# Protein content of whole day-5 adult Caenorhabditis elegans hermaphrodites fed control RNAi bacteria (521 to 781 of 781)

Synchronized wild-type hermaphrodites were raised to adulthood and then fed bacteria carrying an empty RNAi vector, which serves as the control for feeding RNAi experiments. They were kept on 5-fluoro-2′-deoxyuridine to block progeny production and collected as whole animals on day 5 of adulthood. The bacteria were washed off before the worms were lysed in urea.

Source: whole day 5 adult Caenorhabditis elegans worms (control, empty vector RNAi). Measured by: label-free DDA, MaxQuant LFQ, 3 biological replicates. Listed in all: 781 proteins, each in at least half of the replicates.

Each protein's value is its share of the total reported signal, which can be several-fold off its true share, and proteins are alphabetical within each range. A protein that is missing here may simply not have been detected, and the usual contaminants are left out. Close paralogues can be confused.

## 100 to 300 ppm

| gene name | protein |
| --- | --- |
| AC3.5 | Aminopeptidase-like protein AC3.5 |
| acly-2 | ATP-citrate synthase |
| acs-4 | long-chain-fatty-acid--CoA ligase |
| arx-2 | Actin-related protein 2 |
| B0035.15 | Uncharacterized protein B0035.15 |
| C02B10.3 | EGF-like domain-containing protein C02B10.3 |
| C18B2.3 | Uncharacterized protein |
| C45B2.2 | Neuropeptide-Like Protein |
| cars-1 | Cysteine--tRNA ligase, cytoplasmic |
| ccdc-12 | Coiled-coil domain-containing protein 12 |
| cct-4 | T-complex protein 1 subunit delta |
| cct-8 | T-complex protein 1 subunit theta |
| cebp-1 | CCAAT/enhancer-binding protein homolog 1 |
| cec-5 | Chromo domain-containing protein |
| CELE_F41B4.1 | ZM domain-containing protein |
| CELE_F43C9.2 | EF-hand domain-containing protein |
| CELE_F54C9.9 | Protein KRI1 homolog |
| CELE_F57H12.6 | DUF148 domain-containing protein |
| CELE_K07F5.14 | NUC153 domain-containing protein |
| CELE_K11D12.7 | BPTI/Kunitz inhibitor domain-containing protein |
| CELE_R07E5.7 | Uncharacterized protein |
| CELE_R31.2 | ANK_REP_REGION domain-containing protein |
| CELE_T20F5.6 | RING-type domain-containing protein |
| CELE_T28C6.7 | Kinesin motor domain-containing protein |
| CELE_Y16B4A.2 | Carboxypeptidase |
| CELE_Y32F6B.1 | Solute carrier organic anion transporter family member |
| CELE_Y57G11B.5 | DUF19 domain-containing protein |
| CELE_Y73E7A.1 | Coiled-coil domain-containing protein |
| CELE_Y75B8A.7 | U3 small nucleolar ribonucleoprotein protein MPP10 |
| CELE_Y94H6A.10 | Ulp1 protease family, C-terminal catalytic domain containing protein |
| CELE_Y97E10AR.6 | BSD domain-containing protein |
| cest-4 | Carboxylesterase type B domain-containing protein |
| cey-3 | CSD domain-containing protein |
| clh-1 | Chloride channel protein |
| clp-1 | Calpain clp-1 |
| crld-1 | Protein disulfide isomerase crld-1 |
| ctl-1 | Catalase-2 |
| cyn-16 | Spliceosome-associated protein CWC27 homolog |
| dhc-1 | Dynein heavy chain, cytoplasmic |
| dpf-2 | Dipeptidyl peptidase family member 2 |
| eif-3.j | Eukaryotic translation initiation factor 3 30 kDa subunit |
| F09B12.3 | Putative phospholipase B-like 2 |
| ftn-1 | Ferritin |
| gcsh-2 | Glycine cleavage system H protein |
| gcst-1 | Aminomethyltransferase |
| gln-3 | Glutamine synthetase |
| grsp-4 | Glycine Rich Secreted Protein |
| gsp-1 | Serine/threonine-protein phosphatase PP1-alpha |
| gst-10 | Glutathione S-transferase P 10 |
| gst-27 | glutathione transferase |
| hacl-1 | 2-hydroxyacyl-CoA lyase |
| hcp-1 | HoloCentric chromosome binding Protein |
| hint-3 | Adenosine 5'-monophosphoramidase HINT3 |
| hip-1 | STI1 domain-containing protein |
| hrg-11.3 | C-type LECtin |
| hrpf-1 | RRM domain-containing protein |
| ifc-2 | Intermediate filament protein ifc-2 |
| ifd-1 | Intermediate filament protein ifd-1 |
| ilys-3 | Invertebrate-type lysozyme 3 |
| ilys-5 | lysozyme |
| inf-1 | Eukaryotic initiation factor 4A |
| irg-7 | Protein irg-7 |
| J3K004 |  |
| lam-1 | Laminin subunit beta-1 |
| larp-1 | La-related protein 1 |
| lbp-3 | Fatty acid-binding protein homolog 3 |
| lect-2 | Leukocyte cell-derived chemotaxin-2 homolog |
| mcm-5 | DNA replication licensing factor mcm-5 |
| mtss-1 | Single-stranded DNA-binding protein, mitochondrial |
| nas-37 | Zinc metalloproteinase nas-37 |
| ndub-7 | NADH dehydrogenase [ubiquinone] 1 beta subcomplex subunit 7 |
| nog-1 | Nucleolar GTP-binding protein 1 |
| nol-56 | Nucleolar protein 56 |
| npp-10 | Nuclear pore complex protein Nup98-Nup96 |
| pgp-6 | p-GlycoProtein related |
| phb-1 | Mitochondrial prohibitin complex protein 1 |
| pnc-1 | nicotinamidase |
| Q5CCJ3 | Putative rRNA methyltransferase |
| R09H10.3 | Probable 5-hydroxyisourate hydrolase R09H10.3 |
| ran-3 | Regulator of chromosome condensation |
| rbm-28 | RRM domain-containing protein |
| rpl-18 | Large ribosomal subunit protein eL18 |
| rps-11 | Small ribosomal subunit protein uS17 |
| rps-6 | Small ribosomal subunit protein eS6 |
| rpt-4 | Probable 26S proteasome regulatory subunit 10B |
| sap-49 | Splicing factor 3B subunit 4 |
| sdha-2 | Succinate dehydrogenase [ubiquinone] flavoprotein subunit, mitochondrial |
| sdhb-1 | Succinate dehydrogenase [ubiquinone] iron-sulfur subunit, mitochondrial |
| spat-2 | Protein lilliputian |
| spr-2 | Suppressor of presenilin-2 |
| syf-2 | Pre-mRNA-splicing factor syf-2 |
| T19C3.3 | Uncharacterized protein T19C3.3 |
| T27F2.1 | Uncharacterized protein T27F2.1 |
| tag-10 | DPPIV_N domain-containing protein |
| tdo-2 | Tryptophan 2,3-dioxygenase |
| tsn-1 | Staphylococcal nuclease domain-containing protein 1 |
| unc-78 | Actin-interacting protein 1 |
| unc-95 | LIM domain-containing protein unc-95 |
| unc-96 | CRE-UNC-96 protein |
| usp-14 | Ubiquitin carboxyl-terminal hydrolase 14 |
| usp-5 | Ubiquitin carboxyl-terminal hydrolase |
| vha-15 | Probable V-type proton ATPase subunit H 2 |
| vps-13a | Vacuolar protein sorting-associated protein 13 |
| Y48B6A.1 | Ribosome biogenesis protein BOP1 homolog |
| y62h9a.4 | DUF4362 domain-containing protein |
| ztf-7 | Zinc finger protein ztf-7 |

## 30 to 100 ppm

| gene | description |
| --- | --- |
| 5N226 | Alpha-2-macroglobulin RAP C-terminal domain-containing protein |
| aagr-3 | Glucosidase II subunit alpha |
| abce-1 | ABC transporter, class E |
| abts-1 | Anion exchange protein |
| agxt-1 | Serine--pyruvate aminotransferase |
| ain-2 | ALG-1 |
| aipl-1 | Anaphase-promoting complex subunit 4-like WD40 domain-containing protein |
| argk-1 | arginine kinase |
| arx-1 | Actin-related protein 3 |
| asp-4 | Aspartic protease 4 |
| atad-3 | ATPase family AAA domain-containing protein 3 |
| B0024.11 | Putative pseudouridine synthase B0024.11 |
| B0495.7 | Putative endoplasmic reticulum metallopeptidase 1-A |
| bud-13 | BUD13 homolog |
| bud-31 | Protein BUD31 homolog |
| C07D8.6 | NADP-dependent oxidoreductase domain-containing protein |
| C16A3.5 | NADH dehydrogenase [ubiquinone] 1 beta subcomplex subunit 9 |
| C18C4.7 | GRIP domain-containing protein |
| C38C10.2 | Uncharacterized transporter slc-17.2 |
| C39E9.12 | SAP domain-containing protein |
| C46C2.2 | Major facilitator superfamily (MFS) profile domain-containing protein |
| cas-1 | Adenylyl cyclase-associated protein |
| ccar-1 | SAP domain-containing ribonucleoprotein |
| cct-5 | T-complex protein 1 subunit epsilon |
| cdd-1 | Cytidine deaminase |
| ceh-38 | Homeobox protein ceh-38 |
| CELE_D1022.4 | Dienelactone hydrolase domain-containing protein |
| CELE_F07E5.5 | CCHC-type domain-containing protein |
| CELE_F13H8.11 | Lipase_GDSL domain-containing protein |
| CELE_F21C10.7 | Ig-like domain-containing protein |
| CELE_F40A3.6 | Uncharacterized protein |
| CELE_F41E6.12 | DUF19 domain-containing protein |
| CELE_F48E8.2 | E2F-associated phosphoprotein |
| CELE_K07F5.15 | Leydig cell tumor 10 kDa protein homolog |
| CELE_K11D12.13 | BPTI/Kunitz inhibitor domain-containing protein |
| CELE_M04F3.4 | EF-hand domain-containing protein |
| CELE_M57.2 | Geranylgeranyl transferase type-2 subunit alpha |
| CELE_T03D8.6 | Gamma-glutamyltransferase |
| CELE_T07C4.3 | ANK_REP_REGION domain-containing protein |
| CELE_T19D12.2 | VWFA domain-containing protein |
| CELE_T23E7.2 | Aggrecan core protein |
| CELE_T23G7.3 | G-patch domain-containing protein |
| CELE_T28D6.6 | Developmentally-regulated GTP-binding protein 1 |
| CELE_Y25C1A.13 | Delta(3,5)-Delta(2,4)-dienoyl-CoA isomerase, mitochondrial |
| CELE_Y49E10.18 | Fungal lipase-type domain-containing protein |
| CELE_Y55F3BR.6 | SHSP domain-containing protein |
| CELE_ZK1055.7 | Protein F37C4.5 |
| cgh-1 | ATP-dependent RNA helicase cgh-1 |
| cht-1 | Probable endochitinase |
| copb-2 | Probable coatomer subunit beta' |
| cpi-2 | Cystatin cpi-2 |
| cpna-1 | Copine family protein 1 |
| cpna-2 | Copine family protein 2 |
| crml-1 | CARMIL pleckstrin homology domain-containing protein |
| csn-5 | COP9 signalosome complex subunit 5 |
| cyn-13 | Peptidyl-prolyl cis-trans isomerase E |
| dnj-12 | DNaJ domain (Prokaryotic heat shock protein) |
| dnj-29 | J domain-containing protein |
| dod-19 | GH131_N domain-containing protein |
| dpyd-1 | Dihydropyrimidine dehydrogenase [NADP(+)] |
| eea-1 | FYVE-type domain-containing protein |
| eel-1 | HECT-type E3 ubiquitin transferase |
| egl-4 | cGMP-dependent protein kinase egl-4 |
| eif-3.B | Eukaryotic translation initiation factor 3 subunit B |
| exc-13 | Excretory canal abnormal exc-13 |
| F13B12.1 | IWS1-like protein |
| F26H9.5 | Probable phosphoserine aminotransferase |
| G5EEK2 |  |
| gcn-1 | TOG domain-containing protein |
| glod-4 | Glyoxalase 1 |
| gmps-1 | Probable GMP synthase [glutamine-hydrolyzing] |
| gpd-3/gpd-2 | Glyceraldehyde-3-phosphate dehydrogenase 3 |
| gpi-1 | Glucose-6-phosphate isomerase |
| grwd-1 | Glutamate-rich WD repeat-containing protein 1 |
| gss-1 | Glutathione synthetase |
| gst-4 | Glutathione S-transferase 4 |
| guk-1 | guanylate kinase |
| hars-1 | Histidine--tRNA ligase |
| iars-1 | Isoleucine--tRNA ligase, cytoplasmic |
| icp-1 | Inner centromere protein ARK-binding domain-containing protein |
| idh-2 | Isocitrate dehydrogenase |
| idha-1 | Probable isocitrate dehydrogenase [NAD] subunit alpha, mitochondrial |
| idhb-1 | Probable isocitrate dehydrogenase [NAD] subunit beta, mitochondrial |
| idhg-1 | Isocitrate dehydrogenase |
| iffb-1 | Eukaryotic translation initiation factor 5B |
| ifp-1 | Intermediate filament protein ifp-1 |
| kola-5 | EGF-like domain-containing protein |
| laf-1 | ATP-dependent RNA helicase laf-1 |
| let-92 | Serine/threonine-protein phosphatase 2A catalytic subunit |
| lim-8 | PDZ domain-containing protein |
| math-33 | Ubiquitin carboxyl-terminal hydrolase |
| mdmh-35 | Uncharacterized protein mdmh-35 |
| mdt-21 | Mediator of RNA polymerase II transcription subunit 21 |
| mlc-7 | EF-hand domain-containing protein |
| mtr-4 | mRNA transport homolog 4 |
| nasp-1 | Protein NASP homolog 1 |
| ncbp-1 | Nuclear cap-binding protein subunit 1 |
| ndub-8 | NADH dehydrogenase [ubiquinone] 1 beta subcomplex subunit 8, mitochondrial |
| nemp-1 | Nuclear envelope integral membrane protein |
| nep-17 | Peptidase_M13_N domain-containing protein |
| noah-2 | PAN domain protein |
| npp-9 | Nuclear Pore complex Protein |
| nsf-1 | Vesicle-fusing ATPase |
| nuo-6 | NADH dehydrogenase [ubiquinone] 1 beta subcomplex subunit 4 |
| pccb-1 | Propionyl-CoA carboxylase beta chain, mitochondrial |
| pdi-6 | Protein disulfide-isomerase A6 homolog |
| perm-4 | PERMeable eggshell |
| pgam-5 | Serine/threonine-protein phosphatase Pgam5, mitochondrial |
| pgl-1 | Guanyl-specific ribonuclease pgl-1 |
| phb-2 | Mitochondrial prohibitin complex protein 2 |
| pinn-1 | Peptidyl-prolyl cis-trans isomerase |
| pnn-1 | Pinin/SDK/MemA protein domain-containing protein |
| ppm-2 | Probable protein phosphatase 2C T23F11.1 |
| pqn-87 | MATH domain-containing protein |
| pwp-1 | WD_REPEATS_REGION domain-containing protein |
| qars-1 | Probable glutamine--tRNA ligase |
| raga-1 | GTP-binding protein |
| rap-1 | Ras-related protein Rap-1 |
| rde-12 | DEAD-box ATP-dependent RNA helicase rde-12 |
| rilp-1 | RILP-like protein 1 |
| rnr-1 | Ribonucleoside-diphosphate reductase large subunit |
| rpa-1 | Probable replication factor A 73 kDa subunit |
| rpn-1 | 26S proteasome non-ATPase regulatory subunit 2 |
| rpn-13 | Proteasomal ubiquitin receptor ADRM1 homolog |
| rpn-2 | 26S proteasome non-ATPase regulatory subunit 1 |
| sde-2 | Replication stress response regulator SDE2 |
| smc-4 | Structural maintenance of chromosomes protein 4 |
| spd-5 | Spindle-defective protein 5 |
| spp-14 | Saposin B-type domain-containing protein |
| sut-2 | Zinc finger CCCH domain-containing protein 14 |
| swsn-3 | HMG box domain-containing protein |
| T19C3.5 | Uncharacterized protein T19C3.5 |
| T23D8.3 | Protein LTV1 homolog |
| teg-1 | GYF domain-containing protein |
| ttn-1 | Titin homolog |
| ttr-25 | TransThyretin-Related family domain |
| uba-2 | SUMO-activating enzyme subunit uba-2 |
| unc-116 | Kinesin heavy chain |
| unc-57 | Endophilin-A homolog |
| unc-84 | Nuclear migration and anchoring protein unc-84 |
| vha-10 | Probable V-type proton ATPase subunit G |
| zyg-9 | Zygote defective protein 9 |

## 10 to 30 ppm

| symbol | protein |
| --- | --- |
| arr-1 | Beta-arrestin arr-1 |
| CELE_M01H9.3 | Expressed conserved protein |
| CELE_Y69E1A.5 | Phosphatidylethanolamine-binding protein |
| cogc-5 | Conserved oligomeric Golgi complex subunit 5 |
| ctg-1 | Protein ctg-1 |
| ctsa-4.2 | Carboxypeptidase |
| dlc-1 | Dynein light chain 1, cytoplasmic |
| gtf-2f1 | Transcription initiation factor IIF subunit alpha |
| haf-9 | ABC-type antigen peptide transporter |
| hmg-12 | High mobility group protein hmg-12 |
| lap-1 | Leucine aminopeptidase 1 |
| mrps-25 | Small ribosomal subunit protein mS25 |
| plst-1 | Calponin-homology (CH) domain-containing protein |